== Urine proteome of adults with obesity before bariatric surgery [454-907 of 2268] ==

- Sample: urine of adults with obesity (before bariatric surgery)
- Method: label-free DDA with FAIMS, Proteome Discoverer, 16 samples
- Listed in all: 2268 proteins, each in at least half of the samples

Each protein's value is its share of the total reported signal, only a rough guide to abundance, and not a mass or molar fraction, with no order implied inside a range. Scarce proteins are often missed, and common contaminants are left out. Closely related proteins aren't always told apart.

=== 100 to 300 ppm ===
AKR1A1; AQP1; CDC42; DYNC1H1; IL18; PSMA1; RALB; RAP1B.

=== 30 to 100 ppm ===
ABCB1; ACADM; ACADVL; ACE; ACO1; ACTN1; ACTR2; ADH5; AKR1B1; ALDH1A1; ALDH1L1; ALOX12; AMY2B; ANTXR1.
AP1S2; APCS; APEX1; APOB; APP; AQP2; ARF3; ARFGEF1; ARHGDIA; ARPC1A; ARPC1B; ARPC2; ARSF; ASPM.
ATP2A2; ATP5F1C; ATP6V1A; ATP6V1B2; B4GALT1; B4GAT1; BAIAP2; BBOX1; BCAM; BCAP31; BGN; BLVRB; BPI; BPIFB2.
BZW1; C4A; C7; CAB39; CAND1; CANT1; CAPN2; CAPN7; CAPZA1; CAPZA2; CAST; CAT; CCT2; CCT4.
CCT5; CCT6A; CCT7; CCT8; CD177; CD27; CD47; CD63; CD7; CD84; CD99; CDHR5; CEACAM6; CEACAM7.
CEACAM8; CFD; CFH; CHGB; CHMP2B; CHMP4B; CHMP5; CKAP4; CKMT1A; CLCA4; CLEC3B; CLEC4G; CLIC1; CLIC3.
CLMP; CLTB; CMPK1; CNP; COCH; COL12A1; COL3A1; COL4A2; COL6A3; COMP; COPA; COPG1; CORO1B; CPE.
CPNE3; CRISP3; CRYAB; CRYL1; CS; CSE1L; CST6; CTNNA1; CTNNB1; CTNND1; CTSL; CYFIP1; DDAH1; DDAH2.
DDC; DDOST; DDR1; DDX3X; DHX9; DNAJB1; DNASE2; DNM2; DSTN; ECM1; EEF1D; EEF1G; EFEMP2; EHD1.
EIF2A; EIF4G1; EIF4H; EIF5A; EIF6; ENDOD1; EPHB6; EPPK1; EPS8L1; ESAM; ETFA; ETFB; F11; FABP1.
FAM3C; FAT4; FBLN1; FBLN5; FBLN7; FBN1; FCN2; FGL2; FLNA; FUCA1; FUCA2; G6PD; GAS6; GBA1.
GDPD3; GIPC1; GLA; GLG1; GLOD4; GLTP; GLUD1; GMFG; GNA11; GNAI1; GNB2; GP6; GPC4; GPD1.
GPNMB; GPR180; GPRC5A; GSTM3; GSTO1; H1-0; H1-5; H2AC18; HADHA; HADHB; HNRNPA1; HNRNPA3; HNRNPH2; HNRNPK.
HNRNPM; HNRNPU; HRG; HSD17B4; HSPA4; HSPA9; IGFBP2; IGFBP5; IGHA2; IGHG3; IGHV2-70D; IGHV3-21; IGHV3-30; IGHV3-48.
IGHV4-28; IGHV5-10-1; IGKV1-5; IGKV1-6; IGKV1-9; IGKV1D-33; IGKV2-24; IGKV2-30; IGLV2-8; IGLV3-19; IGLV3-25; IGLV4-69; IGLV6-57; IGLV8-61.
KHDRBS1; KHK; KLK10; KLK13; KPNB1; KRT7; L1CAM; LAMA4; LGALS9; LMNB1; LPA; LSAMP; LYPD3; MAN2A1.
MAN2B2; MANBA; MAPK3; MDH2; MEGF8; MELTF; MMP7; MMRN1; MNDA; MPST; MTHFD1; MVP; MX1; MYO1C.
MYO6; NAGK; NCAM1; NCL; NEU1; NGFR; NHERF1; NME2; NTM; NUCB1; NUMA1; OLR1; OPCML; PA2G4.
PADI4; PAM; PARK7; PCBP1; PCDH12; PCDHGC3; PDIA6; PDZK1; PGLS; PGM1; PGM2; PHB2; PHPT1; PLA2G15.
PLA2G4D; PLAA; PLBD2; PLD3; PLS3; PLXDC2; PNP; POF1B; PPA1; PRDX5; PRDX6; PROM1; PROM2; PRTN3.
PSCA; PSMA2; PSMA3; PSMA4; PSMA6; PSMA7; PSMB4; PSMB5; PSMD8; PTBP1; PTGES3; PTMA; PTPRG; PTPRK.
PYGL; QDPR; RAB14; RAB1A; RAB25; RAB5C; RAB6A; RAB7A; RAB8B; RAC1; RACK1; RBP5; RDX; REEP5.
RNASE3; ROR1; RPL10A; RPL13; RPL15; RPL17; RPL18; RPL27A; RPL35A; RPL5; RPL7; RPL7A; RPLP0; RPN1.
RPS11; RPS15A; RPS16; RPS18; RPS3; RPS3A; RPS4X; RPS6; RPS8; RPS9; RRBP1; S100A10; S100A14; SAMD9.
SCGB1A1; SCPEP1; SELENBP1; SERPINA4; SERPINB2; SERPINB6; SERPIND1; SERPINI1; SGSH; SHISA5; SHMT1; SLC12A3; SLC2A5; SLC44A2.
SLK; SLURP2; SOD1; SORD; SORL1; SPINT1; SPTBN2; SQOR; SRSF3; ST13; SULT2B1; TAGLN2; TAOK1; TCP1.
THBS1; THY1; TKFC; TLN1; TMEM256; TMPRSS11D; TMPRSS11E; TNC; TPM3; TPT1; TRIM16; TSG101; TUBA4A; TUFM.
TWF1; TXN; UGP2; UQCRC1; VARS1; VAT1; VCAN; VDAC2; VGF; VNN1; VPS4A; WARS1; YWHAG.

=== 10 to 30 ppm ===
APOA2; ARG1; ARPC4; C11orf54; CDH6; CLC; CMBL; CPB2; DCXR; DLD; EEF1B2; ERP44; FKBP4; FLNC; GRHPR; GSR; GYS2; HMGB1.
HMGB2; HNRNPC; HNRNPL; HP1BP3; IGF2R; IGHV3-9; IGHV4-4; ITIH1; ITM2B; KRAS; LUM; MFN2; MXRA5; MYL12B; NAGA; NAPRT; NDRG1; PFKL.
PPP2CA; PRKCSH; PRSS27; PSME1; PTPN11; PYGB; RNASET2; RPL28; RPS14; RPS23; RPS7; SCARB2; SLC12A6; STXBP2; TGOLN2; TIMP2; U2AF2; USP5.
YWHAQ.